# Trmu (Mitochondrial tRNA-specific 2-thiouridylase 1), Mus musculus

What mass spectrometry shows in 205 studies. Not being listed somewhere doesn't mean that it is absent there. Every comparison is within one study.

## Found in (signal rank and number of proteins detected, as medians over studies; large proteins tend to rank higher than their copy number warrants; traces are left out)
  cardiomyocytes: no. 1200 of 5800 (2 studies, 1100 to 1200)
  fetal liver HSPCs: no. 1200 of 3800 (1 study)
  adipose tissue: no. 1900 of 6500 (1 study)
  ovary: no. 2200 of 7900 (1 study)
  small intestine: no. 2000 of 6900 (1 study)
  heart left ventricle: no. 1700 of 4600 (4 studies, 1100 to 3000)
  right ventricle: no. 1900 of 4900 (3 studies, 1900 to 2000)
  hepatocytes: no. 2400 of 7100 (2 studies, 2100 to 2600)
  left ventricle: no. 2000 of 4900 (4 studies, 1900 to 2600)
  heart: no. 2000 of 4500 (18 studies, middle half 1700 to 2300)
  left atrium: no. 2400 of 5300 (2 studies, 2100 to 2700)
  diaphragm: no. 2600 of 6100 (1 study)
  right atrium: no. 2500 of 5500 (2 studies, 2300 to 2700)
  soleus muscle: no. 2400 of 5000 (3 studies, 2000 to 3300)
  kidney tubules: no. 2700 of 6100 (2 studies, 2400 to 3000)
  brown adipose tissue: no. 2400 of 4700 (7 studies, 1200 to 3200)
  epididymal white adipose tissue: no. 2400 of 4800 (1 study)
  MIN6 cells: no. 3300 of 8300 (1 study)
  colon epithelial cells: no. 3000 of 6800 (3 studies, 2600 to 3300)
  B16-F10 cells: no. 3100 of 7400 (1 study)
  intestinal epithelial cells: no. 3100 of 7300 (1 study)
  pancreatic islets: no. 3500 of 8400 (3 studies, 3100 to 3700)
  immortalized bone marrow-derived macrophages: no. 2900 of 5700 (2 studies, 2400 to 3300)
  kidney: no. 2900 of 5800 (16 studies, middle half 2500 to 3700)
  KP-1 cells: no. 2300 of 3600 (1 study)
  hippocampal neurons: no. 3400 of 8000 (1 study)
  quadriceps muscle: no. 2700 of 4700 (2 studies, 2100 to 3300)
  Th2 cells: no. 3300 of 7200 (2 studies, 2400 to 4300)
  dentate gyrus: no. 2700 of 4700 (1 study)
  Th17 cells: no. 3100 of 6000 (1 study)
  IMG microglial cells: no. 3500 of 7700 (2 studies, 3000 to 4000)
  hepatoma cells: no. 3800 of 8600 (1 study)
  muscle-tendon junction: no. 2400 of 3400 (1 study)
  cortical neurons: no. 3400 of 6900 (3 studies, 3300 to 4900)
  B cells: no. 3500 of 7200 (2 studies, 2300 to 4600)
  gastrocnemius muscle: no. 2700 of 4300 (2 studies, 2200 to 3200)
  KPK cells: no. 2500 of 3700 (1 study)
  BV-2 cells: no. 3900 of 8100 (1 study)
  microglia: no. 4000 of 8500 (2 studies, 3600 to 4400)
  CD4+ T cells: no. 3700 of 7200 (4 studies, 2800 to 4800)
  CD8+ T cells: no. 3700 of 7000 (8 studies, middle half 2900 to 4500)
  brain endothelial cells: no. 3800 of 7200 (1 study)
  skeletal muscle: no. 3500 of 6200 (2 studies, 2500 to 4500)
  colon epithelium (Mus musculus with Citrobacter rodentium): no. 3500 of 6300 (1 study)
  thalamus: no. 4100 of 8800 (1 study)
  striatum: no. 3600 of 6500 (3 studies, 3400 to 4200)
  liver: no. 3500 of 5900 (34 studies, middle half 3100 to 3800)
  hypothalamus: no. 3800 of 7100 (3 studies, 3600 to 4300)
  embryonic fibroblasts: no. 4100 of 8000 (6 studies, 3400 to 4700)
  midbrain: no. 3300 of 5100 (1 study)
  Hepa 1-6 cells: no. 4100 of 7800 (1 study)
  spinal cord macrophages: no. 4300 of 8400 (1 study)
  Neuro-2a cells: no. 4100 of 7200 (2 studies, 3400 to 4700)
  B16 cells: no. 3600 of 5600 (1 study)
  cerebellum: no. 3900 of 6700 (2 studies, 3400 to 4500)
  RAW264.7 cells: no. 3800 of 6200 (1 study)
  N9 microglia: no. 3800 of 6300 (1 study)
  colon: no. 4700 of 8800 (3 studies, 4600 to 5000)
  NSC-34 cells: no. 4000 of 6300 (1 study)
  subcutaneous adipose tissue: no. 4700 of 8700 (1 study)
  lymph node T cells: no. 4200 of 7000 (1 study)
  J774A.1 cells: no. 3900 of 5900 (1 study)
  brain: no. 4300 of 7000 (8 studies, middle half 3900 to 5000)
  blood progenitor cells: no. 4700 of 8300 (1 study)
  T cells: no. 4000 of 6100 (1 study)
  cancer-associated fibroblasts: no. 3800 of 5500 (1 study)
  preosteoclasts: no. 3900 of 5600 (1 study)
  cytotoxic T cells: no. 4300 of 6600 (1 study)
  somites: no. 4700 of 7800 (1 study)
  visceral adipose tissue: no. 5100 of 8700 (1 study)
  cortical astrocytes: no. 4400 of 6500 (1 study)
  hippocampus: no. 4400 of 6500 (5 studies, 2500 to 5000)
  gonadal adipose tissue: no. 4400 of 6400 (1 study)
  large intestine: no. 4700 of 7300 (1 study)
  anterior presomitic mesoderm: no. 5000 of 7800 (1 study)
  posterior presomitic mesoderm: no. 5000 of 7800 (1 study)
  paw skin: no. 4700 of 6900 (2 studies, 4500 to 5000)
  gonadal white adipocytes: no. 5000 of 7600 (1 study)
  stomach: no. 5000 of 7700 (1 study)
  fibroblasts: no. 5100 of 7900 (1 study)
  podocytes: no. 5000 of 7400 (1 study)
  embryo head: no. 5000 of 7400 (1 study)
  glomeruli: no. 5800 of 9700 (1 study)
  retina: no. 5000 of 7300 (1 study)
  ML-1 cells: no. 4900 of 7100 (1 study)
  cerebral cortex: no. 5000 of 7200 (3 studies, 4200 to 5600)
  primary neurons: no. 5700 of 9200 (1 study)
  neuroblastoma tumor: no. 5500 of 8200 (2 studies, 4100 to 6800)
  kidney glomerulus: no. 5600 of 8800 (1 study)
  lung: no. 5500 of 8000 (2 studies, 4200 to 6700)
  mammary xenograft tumor (Homo sapiens with Mus musculus): no. 5500 of 8100 (1 study)
  dorsal root ganglion: no. 5500 of 7900 (3 studies, 3000 to 6200)

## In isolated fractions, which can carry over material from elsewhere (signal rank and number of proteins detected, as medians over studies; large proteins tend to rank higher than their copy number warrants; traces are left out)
  heart, mitochondria: no. 510 of 3000 (1 study)
  brown adipose tissue, mitochondria: no. 760 of 4300 (1 study)
  heart left ventricle, soluble fraction: no. 1000 of 5500 (1 study)
  mesothelial cells, cytosol: no. 1200 of 4200 (1 study)

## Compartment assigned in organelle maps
  mitochondrion: cortical neurons, primary neurons, liver, E14TG2a cells

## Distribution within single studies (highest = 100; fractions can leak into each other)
  heart 100, skeletal muscle 48, kidney 46, liver 41, down to bone marrow 15

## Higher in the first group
  B cells purified from lymph nodes of adult C57BL/6 mice; anti-IgM + anti-CD40 (40 h) vs naive: 1.5× (n=3)
  primary CD4+ T cells from mice transduced with an empty vector; CD3/CD28 activation for 48 h vs non-stimulated, empty vector: 1.7× (n=4)
  mouse embryonic fibroblasts and early iPSC colonies during reprogramming with Yamanaka factors; CYLD-deficient vs wild-type, day 3 of reprogramming: 1.7× (n=3)
  mouse embryonic fibroblasts and early iPSC colonies during reprogramming with Yamanaka factors; CYLD-deficient vs wild-type, day 4 of reprogramming: 1.6× (n=3)
  immortalized mouse embryonic fibroblasts; Clpp knockout vs control, both with non-targeting siRNA: quantified only in CLPP KO (n=3)
  immortalized mouse embryonic fibroblasts; Lonp1 siRNA knockdown (48 h) vs non-targeting siRNA: quantified only in LONP1 KD (n=3)
  epididymal visceral white adipose tissue of mice; 8 weeks high-fat diet vs 8 weeks regular chow: 13× (n=5)
  epididymal visceral white adipose tissue of mice; 4 weeks high-fat diet then 4 weeks chow vs 8 weeks regular chow: 10× (n=5)
  Percoll-purified mitochondria from hearts of mice; Mterf4 knockout vs control: 1.8× (n=4)
  hearts of mice; AAV wild-type Rbm20 vs PBS, in wild-type mice: 1.4× (n=4)
  hearts of mice; Rbm20-R636Q homozygous (DCM) vs wild type, both given PBS: 1.8× (n=4)
  kidney of 21-month-old male C57BL/6J mice; young plasma sEV injection vs PBS injection: 1.6× (n=4)
  mitochondria isolated from liver of adult C3H/HeJ mice; DEN-induced tumor vs saline-treated liver: 2.1× (n=8)
  liver of mice; liver-specific Lonp1 knockout vs wild type: 2.2× (n=3)
  cultured NG2-positive pericytes from mouse skin; siRNA knockdown vs negative control siRNA: 1.7× (n=3)
  subcutaneous white adipose tissue of male C57BL/6J mice; cold (5 °C) vs thermoneutral (30 °C), 3 weeks: 2.7× (n=5)

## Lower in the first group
  EpCAM+ colonic epithelial cells sorted from distal colon of C57BL/6 mice; wild-type C. rodentium-attached cells (6 dpi) vs uninfected: 1.4× (n=3)
  heart tissue of mice; heterozygous Chchd10 mutant knock-in vs wild type: 1.5× (n=4)
  RAW264.7-Dox-Cas9 mouse macrophage cells with Cas9 induced by doxycycline; Psmb7 knockout vs ROSA control knockout, both stimulated with LPS: 1.5× (n=3)
  right ventricle of mice; Pkp2 conditional knockout vs control: 1.3× (n=5)

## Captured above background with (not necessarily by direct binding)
  chromatin immunoprecipitates from formaldehyde-crosslinked liver of C57BL/6N mice; PROX1 pull-down vs IgG control: 2.3× (n=4)

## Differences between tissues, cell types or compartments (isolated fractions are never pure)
  extracellular vesicles from mouse 4T1 breast cancer cells; MoVes vs large EVs: 2.7× higher (n=3)
  Mus musculus; kidney vs brain: 1.6× higher (n=2)
  heart tissue of mice; left atrium vs left ventricle: 1.9× lower (n=3)
  heart tissue of mice; right atrium vs right ventricle: 2× lower (n=3)